**Maternal liver lipids 24 hours after intratracheal LPS in pregnant mice (positive-ion mode)**

Pregnant mice at gestational day 17 received 1 µg lipopolysaccharide (LPS) or vehicle into the trachea, and maternal livers were compared 24 hours later. LPS is a bacterial endotoxin that activates innate immunity via TLR4; by a day after a single low dose much of the acute response is expected to be resolving. Lipids were measured by reversed-phase ion-mobility time-of-flight mass spectrometry in positive-ion mode.

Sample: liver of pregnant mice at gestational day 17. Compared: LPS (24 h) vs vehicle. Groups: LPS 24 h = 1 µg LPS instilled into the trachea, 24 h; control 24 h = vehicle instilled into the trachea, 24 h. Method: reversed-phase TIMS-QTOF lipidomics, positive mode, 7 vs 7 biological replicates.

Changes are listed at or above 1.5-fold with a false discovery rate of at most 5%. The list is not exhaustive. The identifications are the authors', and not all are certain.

Of 794 compounds tested, 5 were higher and 12 lower in “LPS 24 h” than in “control 24 h”.

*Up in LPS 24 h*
name,factor,same_direction_in
PG 18:2/18:2,1.7×,7/7
SM 36:0;O2,1.6×,7/7
TG 17:2_18:2_18:2,1.5×,7/7
CE 18:2,1.5×,7/7
PG 18:1_18:2,1.5×,7/7

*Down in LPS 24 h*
name,factor,same_direction_in
Tauroursodeoxycholic acid,2.3×,5/5
DG 16:0_22:5,2×,7/7
PI 38:3,1.9×,7/7
DGGA 16:0_22:6,1.9×,6/7
BMP 22:5_22:5,1.8×,7/7
BMP 20:4_22:5,1.8×,7/7
DG 18:2_24:5,1.6×,7/7
PC 16:3_26:6,1.6×,7/7
PC 20:5_20:5,1.6×,5/5
LPC 18:3,1.6×,7/7
PC 32:3,1.6×,7/7

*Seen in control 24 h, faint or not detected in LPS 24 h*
molecule,replicates_detected
TG 14:0_16:0_18:3,6/7

Few lipids differ at this late point. Linoleate-rich species such as PG 18:2/18:2, PG 18:1_18:2 and cholesteryl linoleate (CE 18:2) are higher. Tauroursodeoxycholic acid, two bis(monoacylglycero)phosphates with 22:5 chains and several polyunsaturated PC and DG species are lower.